# ARL2, ADP-ribosylation factor-like protein 2 in Macaca fascicularis

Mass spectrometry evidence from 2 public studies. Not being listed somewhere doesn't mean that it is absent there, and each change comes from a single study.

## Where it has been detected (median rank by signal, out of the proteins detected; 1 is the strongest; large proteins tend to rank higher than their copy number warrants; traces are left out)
- spinal cord; #2500 of 5200 (1 study)
- cerebral cortex; #3600 of 5300 (1 study)

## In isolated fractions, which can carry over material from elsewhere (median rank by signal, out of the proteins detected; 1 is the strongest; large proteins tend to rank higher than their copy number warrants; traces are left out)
- cerebral cortex, synaptosomes; #2100 of 7900 (1 study)